Title: RHTO_01574 (C2H2 finger and ankyrin domain protein) in Rhodotorula toruloides

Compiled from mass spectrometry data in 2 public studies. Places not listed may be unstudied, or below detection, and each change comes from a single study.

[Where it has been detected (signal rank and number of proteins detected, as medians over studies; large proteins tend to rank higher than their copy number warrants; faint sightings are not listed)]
- cultured cells; no. 1900 of 3000 (2 studies, 1900 to 2000)

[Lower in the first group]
- 120 h stationary phase vs 48 h exponential phase [Rhodotorula toruloides cells grown on xylose in batch bioreactors]: 2.4× (n=3)
- 168 h late stationary phase vs 48 h exponential phase [Rhodotorula toruloides cells grown on xylose in batch bioreactors]: 3× (n=3)